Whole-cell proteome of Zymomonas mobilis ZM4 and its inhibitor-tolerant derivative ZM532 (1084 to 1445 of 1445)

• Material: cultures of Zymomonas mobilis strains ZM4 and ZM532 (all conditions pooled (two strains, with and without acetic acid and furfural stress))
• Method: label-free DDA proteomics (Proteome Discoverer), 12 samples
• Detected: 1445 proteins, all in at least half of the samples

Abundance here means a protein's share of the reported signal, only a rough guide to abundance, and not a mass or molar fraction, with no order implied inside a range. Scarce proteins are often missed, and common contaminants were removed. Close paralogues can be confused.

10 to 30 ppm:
• acpS (Holo-[acyl-carrier-protein] synthase)
• lexA (LexA repressor)
• mutM (Formamidopyrimidine-DNA glycosylase)
• nadK (NAD kinase)
• rluD (Ribosomal large subunit pseudouridine synthase D)
• WP_011078127.1 (ParA family protein)
• WP_011240001.1 (RdgB/HAM1 family non-canonical purine NTP pyrophosphatase)
• WP_011240053.1 (chemotaxis protein CheD)
• WP_011240057.1 (STAS domain-containing protein)
• WP_011240083.1 (aminodeoxychorismate/anthranilate synthase component II)
• WP_011240096.1 (metallophosphoesterase)
• WP_011240170.1 (DUF2807 domain-containing protein)
• WP_011240180.1 (hypothetical protein)
• WP_011240221.1 (TetR/AcrR family transcriptional regulator)
• WP_011240247.1 (hypothetical protein)
• WP_011240268.1 (endonuclease)
• WP_011240322.1 (ABC transporter permease)
• WP_011240337.1 (SUF system Fe-S cluster assembly regulator)
• WP_011240357.1 (SGNH/GDSL hydrolase family protein)
• WP_011240365.1 (2Fe-2S iron-sulfur cluster binding domain-containing protein)
• WP_011240376.1 (LysR family transcriptional regulator)
• WP_011240510.1 (flagellar basal-body rod protein FlgG)
• WP_011240536.1 (flagellar basal body-associated FliL family protein)
• WP_011240597.1 (hypothetical protein)
• WP_011240604.1 (transcription elongation factor GreB)
• WP_011240620.1 (type II 3-dehydroquinate dehydratase)
• WP_011240648.1 (magnesium transporter)
• WP_011240652.1 (MBL fold metallo-hydrolase)
• WP_011240799.1 (MarR family transcriptional regulator)
• WP_011240809.1 (tRNA (cytidine(34)-2'-O)-methyltransferase)
• WP_011240811.1 (hypothetical protein)
• WP_011240814.1 (cytochrome c)
• WP_011240822.1 (NCS2 family permease)
• WP_011240825.1 (glycosyltransferase)
• WP_011240841.1 (DUF465 domain-containing protein)
• WP_011240873.1 (hypothetical protein)
• WP_011240890.1 (phosphate ABC transporter permease PstA)
• WP_011240915.1 (hypothetical protein)
• WP_011240922.1 (lytic murein transglycosylase)
• WP_011240944.1 (UdgX family uracil-DNA binding protein)
• WP_011240994.1 (antibiotic biosynthesis monooxygenase)
• WP_011241008.1 (uracil-DNA glycosylase)
• WP_011241034.1 (hypothetical protein)
• WP_011241058.1 (DUF3617 domain-containing protein)
• WP_011241123.1 (response regulator transcription factor)
• WP_011241174.1 (hypothetical protein)
• WP_011241209.1 (diacylglycerol kinase family lipid kinase)
• WP_011241215.1 (hypothetical protein)
• WP_011241219.1 (Lrp/AsnC family transcriptional regulator)
• WP_011241228.1 (hypothetical protein)
• WP_011241268.1 (cob(I)yrinic acid a,c-diamide adenosyltransferase)
• WP_011241295.1 (DMT family transporter)
• WP_011241306.1 (ferrous iron transport protein A)
• WP_011241329.1 (pyruvate formate lyase-activating protein)
• WP_011241333.1 (DUF2474 family protein)
• WP_011241364.1 (hypothetical protein)
• WP_011241374.1 (YifB family Mg chelatase-like AAA ATPase)
• WP_011241389.1 (murein biosynthesis integral membrane protein MurJ)
• WP_011241396.1 (2-amino-4-hydroxy-6-hydroxymethyldihydropteridine diphosphokinase)
• WP_011241411.1 (nicotinate-nucleotide adenylyltransferase)
• WP_011241445.1 (helix-turn-helix transcriptional regulator)
• WP_011241458.1 (AI-2E family transporter)
• WP_011241489.1 (metalloregulator ArsR/SmtB family transcription factor)
• WP_011241534.1 (integration host factor subunit beta)
• WP_011241542.1 (electron transport complex subunit E)
• WP_011241641.1 (hypothetical protein)
• WP_011241708.1 (methylated-DNA--[protein]-cysteine S-methyltransferase)
• WP_012816881.1 (hypothetical protein)
• WP_012816939.1 (phosphate regulon transcriptional regulatory protein PhoB)
• WP_012816999.1 (TPM domain-containing protein)
• WP_012817235.1 (flagellar basal body L-ring protein FlgH)
• WP_012817267.1
• WP_012817278.1 (RcnB family protein)
• WP_012817423.1 (response regulator)
• WP_012817448.1 (N-acetylmuramoyl-L-alanine amidase)
• WP_012817662.1 (hypothetical protein)
• WP_014466405.1 (DUF2312 domain-containing protein)
• WP_014466417.1 (hypothetical protein)
• WP_014466446.1 (type II toxin-antitoxin system RelB/DinJ family antitoxin)
• WP_014466448.1 (AAA family ATPase)
• WP_014466478.1 (hypothetical protein)
• WP_014500301.1 (TlyA family RNA methyltransferase)
• WP_014500305.1 (7-carboxy-7-deazaguanine synthase)
• WP_014500308.1 (peptidase S10)
• WP_014500313.1 (amidohydrolase family protein)
• WP_014500322.1 (DsbE family thiol:disulfide interchange protein)
• WP_014500327.1 (carboxypeptidase family protein)
• WP_014500331.1 (single-stranded-DNA-specific exonuclease RecJ)
• WP_014500366.1 (CDP-diacylglycerol--serine O-phosphatidyltransferase)
• WP_014500367.1 (aspartate/glutamate racemase family protein)
• WP_014500368.1 (phosphatidate cytidylyltransferase)
• WP_014500379.1 (type II toxin-antitoxin system RatA family toxin)
• WP_014500397.1 (MBL fold metallo-hydrolase)
• WP_014500409.1 (hypothetical protein)
• WP_014500421.1 (NUDIX hydrolase)
• WP_014500425.1 (ABC transporter permease subunit)
• WP_014500429.1 (type III PLP-dependent enzyme)
• WP_014500430.1 (MlaE family lipid ABC transporter permease subunit)
• WP_014500440.1 (site-specific DNA-methyltransferase)
• WP_014500441.1 (ribonuclease HII)
• WP_014500446.1 (mechanosensitive ion channel family protein)
• WP_014500448.1 (M23 family metallopeptidase)
• WP_014500460.1 (ubiquinol-cytochrome c reductase iron-sulfur subunit)
• WP_014500463.1 (GNAT family N-acetyltransferase)
• WP_014500466.1 (guanine deaminase)
• WP_014500472.1 (P1 family peptidase)
• WP_014500503.1
• WP_014500510.1 (cation transporter)
• WP_014500515.1 (cysteine desulfurase)
• WP_014500535.1 (hypothetical protein)
• WP_014500540.1 (DUF167 domain-containing protein)
• WP_014500546.1 (HlyD family efflux transporter periplasmic adaptor subunit)
• WP_014500607.1 (type I-F CRISPR-associated protein Csy2)
• WP_014500621.1 (hydrolase)
• WP_014500626.1 (GNAT family N-acetyltransferase)
• WP_014500633.1 (PBP1A family penicillin-binding protein)
• WP_014500656.1 (M20/M25/M40 family metallo-hydrolase)
• WP_014500677.1 (glycosyltransferase)
• WP_014500678.1 (hypothetical protein)
• WP_014500681.1 (SDR family oxidoreductase)
• WP_014500690.1 (SEL1-like repeat protein)
• WP_014500709.1 (methionine biosynthesis protein MetW)
• WP_014500710.1 (homoserine O-acetyltransferase)
• WP_014500723.1 (HlyD family efflux transporter periplasmic adaptor subunit)
• WP_014500741.1 (DUF445 domain-containing protein)
• WP_014500751.1 (capsular polysaccharide biosynthesis protein)
• WP_014500766.1 (aminotransferase)
• WP_014500774.1 (penicillin-binding protein 2)
• WP_014500812.1 (MBOAT family protein)
• WP_014500813.1 (hypothetical protein)
• WP_014500837.1 (phosphoglycolate phosphatase)
• WP_014500852.1 (voltage-gated chloride channel family protein)
• WP_014500892.1 (hypothetical protein)
• WP_014500895.1 (sigma-54-dependent Fis family transcriptional regulator)
• WP_014500903.1 (AI-2E family transporter)
• WP_014500931.1 (ParA family protein)
• WP_014500934.1 (hypothetical protein)
• WP_014500946.1 (DUF2336 domain-containing protein)
• WP_014500956.1 (primosomal protein N')
• WP_014500957.1 (adenosylmethionine--8-amino-7-oxononanoate transaminase)
• WP_014500958.1 (pyridoxal phosphate-dependent aminotransferase family protein)
• WP_014500959.1 (dethiobiotin synthase)
• WP_014500960.1 (tyrosine recombinase XerC)
• WP_014500966.1 (hydroxymethylbilane synthase)
• WP_014500977.1 (BolA family transcriptional regulator)
• WP_014500983.1 (dihydrodipicolinate synthase family protein)
• WP_014501024.1 (aldo/keto reductase)
• WP_014501045.1 (biotin transporter BioY)
• WP_014501046.1 (sensor histidine kinase)
• WP_014501047.1 (glycosyltransferase)
• WP_014501051.1 (hypothetical protein)
• WP_014501064.1 (zinc-binding alcohol dehydrogenase family protein)
• WP_014501078.1 (A/G-specific adenine glycosylase)
• WP_014501089.1 (redoxin domain-containing protein)
• WP_014501092.1 (serine hydrolase)
• WP_014501096.1 (DUF4136 domain-containing protein)
• WP_014501099.1 (murein transglycosylase A)
• WP_014501136.1 (LysR family transcriptional regulator)
• WP_014501140.1 (phosphotransferase)
• WP_014501166.1 (hypothetical protein)
• WP_014501192.1 (ABC transporter permease)
• WP_014501198.1 (mannitol dehydrogenase family protein)
• WP_014501215.1 (tRNA (adenosine(37)-N6)-threonylcarbamoyltransferase complex dimerization subunit type 1 TsaB)
• WP_014501226.1 (LPS export ABC transporter permease LptG)
• WP_014501228.1 (cytochrome c biogenesis protein)
• WP_041573407.1 (hypothetical protein)
• WP_080558561.1 (glucose 1-dehydrogenase)

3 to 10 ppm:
• lolD (Lipoprotein-releasing system ATP-binding protein LolD)
• recR (Recombination protein RecR)
• WP_011240019.1 (YcgN family cysteine cluster protein)
• WP_011240145.1 (M48 family metalloprotease)
• WP_011240291.1 (aspartate/glutamate racemase family protein)
• WP_011240385.1 (CHASE2 domain-containing protein)
• WP_011240475.1 (succinate dehydrogenase cytochrome b subunit)
• WP_011240507.1 (flagellar protein FlgJ)
• WP_011240515.1 (flagellar basal body rod protein FlgB)
• WP_011240516.1 (flagellar motor protein MotA)
• WP_011240533.1 (hypothetical protein)
• WP_011240558.1 (YnbE family lipoprotein)
• WP_011240588.1 (helix-turn-helix transcriptional regulator)
• WP_011240598.1 (chromosomal replication initiator protein DnaA)
• WP_011240650.1 (LysR family transcriptional regulator)
• WP_011240726.1 (2Fe-2S iron-sulfur cluster binding domain-containing protein)
• WP_011240743.1 (hypothetical protein)
• WP_011240903.1 (envelope stress response membrane protein PspC)
• WP_011241026.1 (hypothetical protein)
• WP_011241061.1 (cytochrome c biosynthesis protein)
• WP_011241064.1 (heme lyase CcmF/NrfE family subunit)
• WP_011241073.1 (DUF1847 domain-containing protein)
• WP_011241159.1 (hypothetical protein)
• WP_011241218.1 (LysE family translocator)
• WP_011241312.1 (TetR/AcrR family transcriptional regulator)
• WP_011241343.1 (DNA replication/repair protein RecF)
• WP_011241384.1 (DNA mismatch repair protein MutS)
• WP_011241428.1 (extensin family protein)
• WP_011241475.1 (DUF2794 domain-containing protein)
• WP_011241572.1 (SoxR reducing system RseC family protein)
• WP_012816957.1 (hypothetical protein)
• WP_012816982.1 (tRNA (guanosine(37)-N1)-methyltransferase TrmD)
• WP_012817168.1 (SCP2 sterol-binding domain-containing protein)
• WP_012817354.1 (glycoside hydrolase family 68 protein)
• WP_012817405.1 (RNA polymerase factor sigma-54)
• WP_012817501.1 (MFS transporter)
• WP_012817615.1 (epoxyqueuosine reductase QueH)
• WP_014466433.1 (ABC transporter ATP-binding protein)
• WP_014466434.1 (ABC transporter ATP-binding protein)
• WP_014466469.1 (GNAT family N-acetyltransferase)
• WP_014500294.1 (lipopolysaccharide biosynthesis protein)
• WP_014500302.1 (lipoyl(octanoyl) transferase LipB)
• WP_014500303.1 (hypothetical protein)
• WP_014500321.1 (cytochrome c maturation protein CcmE)
• WP_014500323.1 (cytochrome c-type biogenesis protein CcmH)
• WP_014500326.1 (DUF4136 domain-containing protein)
• WP_014500330.1 (glycosyltransferase family 4 protein)
• WP_014500341.1 (carbon-nitrogen hydrolase family protein)
• WP_014500344.1 (MFS transporter)
• WP_014500355.1 (N-formylglutamate amidohydrolase)
• WP_014500361.1
• WP_014500373.1 (tRNA (adenosine(37)-N6)-dimethylallyltransferase MiaA)
• WP_014500387.1 (MFS transporter)
• WP_014500408.1 (J domain-containing protein)
• WP_014500412.1 (phage shock protein operon transcriptional activator)
• WP_014500435.1 (DNA gyrase inhibitor YacG)
• WP_014500436.1 (DUF4186 domain-containing protein)
• WP_014500451.1 (ABC transporter ATP-binding protein)
• WP_014500453.1 (HpnL family protein)
• WP_014500459.1 (cytochrome c)
• WP_014500465.1 (NAD-dependent epimerase/dehydratase family protein)
• WP_014500475.1 (cold shock domain-containing protein)
• WP_014500491.1 (TonB-dependent receptor plug domain-containing protein)
• WP_014500496.1 (NERD domain-containing protein)
• WP_014500505.1 (phosphorylase)
• WP_014500516.1 (pantetheine-phosphate adenylyltransferase)
• WP_014500525.1 (chloride channel protein)
• WP_014500530.1 (putative lipid II flippase FtsW)
• WP_014500532.1 (phospho-N-acetylmuramoyl-pentapeptide-transferase)
• WP_014500556.1 (hypothetical protein)
• WP_014500630.1 (helix-turn-helix domain-containing protein)
• WP_014500638.1 (TonB-dependent siderophore receptor)
• WP_014500642.1 (nuclear transport factor 2 family protein)
• WP_014500654.1 (GNAT family N-acetyltransferase)
• WP_014500657.1 (sel1 repeat family protein)
• WP_014500664.1 (sel1 repeat family protein)
• WP_014500683.1 (hypothetical protein)
• WP_014500699.1 (septum formation protein Maf)
• WP_014500706.1 (Lrp/AsnC family transcriptional regulator)
• WP_014500708.1 (DUF1330 domain-containing protein)
• WP_014500715.1 (ABC transporter ATP-binding protein)
• WP_014500725.1 (GHKL domain-containing protein)
• WP_014500728.1 (hypothetical protein)
• WP_014500755.1 (L-2-amino-thiazoline-4-carboxylic acid hydrolase)
• WP_014500758.1 (dihydrofolate reductase)
• WP_014500761.1 (signal peptidase II)
• WP_014500784.1 (DUF5309 domain-containing protein)
• WP_014500797.1 (cell division ATP-binding protein FtsE)
• WP_014500804.1 (SUF system Fe-S cluster assembly protein)
• WP_014500827.1 (LysM peptidoglycan-binding domain-containing protein)
• WP_014500828.1 (hypothetical protein)
• WP_014500842.1 (hypothetical protein)
• WP_014500844.1 (aminoacyl-tRNA hydrolase)
• WP_014500851.1 (SulP family inorganic anion transporter)
• WP_014500859.1 (pyridoxal phosphate-dependent aminotransferase)
• WP_014500872.1 (MFS transporter)
• WP_014500875.1 (CvpA family protein)
• WP_014500881.1 (response regulator)
• WP_014500887.1 (flagellar basal body rod protein FlgC)
• WP_014500894.1 (flagellin)
• WP_014500911.1 (coproporphyrinogen III oxidase)
• WP_014500919.1 (aminotransferase class I/II-fold pyridoxal phosphate-dependent enzyme)
• WP_014500924.1 (dienelactone hydrolase family protein)
• WP_014500935.1 (ArgP/LysG family DNA-binding transcriptional regulator)
• WP_014500939.1 (class A beta-lactamase)
• WP_014500949.1 (hypothetical protein)
• WP_014500973.1 (glyoxylate/hydroxypyruvate reductase A)
• WP_014500981.1 (GMP synthase)
• WP_014500999.1 (nitrogen fixation protein NifX)
• WP_014501020.1 (hypothetical protein)
• WP_014501052.1 (hypothetical protein)
• WP_014501093.1 (uracil-DNA glycosylase)
• WP_014501103.1 (PepSY domain-containing protein)
• WP_014501114.1 (septation ring formation regulator EzrA)
• WP_014501132.1 (alpha/beta hydrolase)
• WP_014501148.1 (J domain-containing protein)
• WP_014501159.1 (hypothetical protein)
• WP_014501163.1 (ABC transporter ATP-binding protein/permease)
• WP_014501164.1 (peptide chain release factor N(5)-glutamine methyltransferase)
• WP_014501170.1 (amino acid permease)
• WP_014501173.1 (DedA family protein)
• WP_014501189.1 (LysE family translocator)
• WP_014501197.1 (deoxyribodipyrimidine photo-lyase)
• WP_014501199.1 (TraB/GumN family protein)
• WP_014501221.1 (M23 family metallopeptidase)
• WP_014501222.1 (iron-sulfur cluster assembly accessory protein)
• WP_041573372.1 (hypothetical protein)
• WP_080558560.1 (flavodoxin FldA)
• ybeY (Endoribonuclease YbeY)
• ZMO0507 (Protein ZMO0507)
• Zmob_0380 (ASCH domain-containing ribonuclease)

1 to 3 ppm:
• WP_011240038.1 (hypothetical protein)
• WP_011240229.1 (sugar porter family MFS transporter)
• WP_011240237.1 (ribbon-helix-helix domain-containing protein)
• WP_011240293.1 (hypothetical protein)
• WP_011240316.1 (tail fiber domain-containing protein)
• WP_011240328.1 (MarC family protein)
• WP_011240329.1 (YggT family protein)
• WP_011240592.1 (recombinase RecX)
• WP_011240628.1 (hypothetical protein)
• WP_011240819.1 (DHA2 family efflux MFS transporter permease subunit)
• WP_011240923.1 (septal ring lytic transglycosylase RlpA family protein)
• WP_011240942.1 (septation protein IspZ)
• WP_011240999.1 (HAMP domain-containing protein)
• WP_011241409.1 (hypothetical protein)
• WP_011241420.1 (hypothetical protein)
• WP_011241596.1 (biotin--[acetyl-CoA-carboxylase] ligase)
• WP_012817217.1 (flagellar biosynthetic protein FliO)
• WP_012817276.1 (phosphatase PAP2 family protein)
• WP_012817362.1 (rod shape-determining protein RodA)
• WP_012817530.1 (sel1 repeat family protein)
• WP_014500328.1 (1-deoxy-D-xylulose-5-phosphate synthase)
• WP_014500364.1 (two-component sensor histidine kinase)
• WP_014500449.1 (ABC transporter permease subunit)
• WP_014500458.1 (monofunctional biosynthetic peptidoglycan transglycosylase)
• WP_014500597.1 (S9 family peptidase)
• WP_014500610.1 (type I-F CRISPR-associated endonuclease Cas1)
• WP_014500617.1 (excinuclease ABC subunit UvrC)
• WP_014500692.1 (carbohydrate porin)
• WP_014500698.1 (sel1 repeat family protein)
• WP_014500726.1 (heme ABC exporter ATP-binding protein CcmA)
• WP_014500763.1 (molecular chaperone DnaJ)
• WP_014500779.1 (DNA-3-methyladenine glycosylase 2 family protein)
• WP_014500782.1 (hypothetical protein)
• WP_014500798.1 (cell division protein)
• WP_014500840.1 (hypothetical protein)
• WP_014500947.1 (hypothetical protein)
• WP_014501021.1 (DUF475 domain-containing protein)
• WP_014501079.1 (DUF721 domain-containing protein)
• WP_014501184.1 (hypothetical protein)
• WP_014501208.1 (thiamine phosphate synthase)
• WP_014501213.1 (4-hydroxybenzoate octaprenyltransferase)
• WP_014501225.1 (N-formylglutamate amidohydrolase)
• WP_041573432.1 (crossover junction endodeoxyribonuclease RuvC)
• zrp (HTH-type transcriptional regulator Zrp)

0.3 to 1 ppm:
• uppP (Undecaprenyl-diphosphatase)
• WP_011240333.1 (YdcF family protein)
• WP_011241716.1 (acyl carrier protein)
• WP_012816996.1 (phosphate ABC transporter permease subunit PstC)
• WP_014500283.1 (pirin family protein)
• WP_014500288.1 (phosphotransferase)
• WP_014500363.1 (ComF family protein)
• WP_014500623.1 (MATE family efflux transporter)
• WP_014500888.1 (OmpA family protein)
• WP_014500889.1 (hypothetical protein)
• WP_014500929.1 (SMP-30/gluconolactonase/LRE family protein)
• WP_014501005.1 (SIR2 family protein)
• WP_014501130.1 (DNA-deoxyinosine glycosylase)
• WP_014501216.1 (GNAT family N-acetyltransferase)
• WP_041573455.1 (hypothetical protein)
• WP_041573464.1 (hypothetical protein)

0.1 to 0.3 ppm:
• WP_014500792.1 (EAL domain-containing protein)
• WP_014500914.1 (M48 family metallopeptidase)
• WP_014500986.1 (hypothetical protein)
• WP_014501004.1 (TonB-dependent siderophore receptor)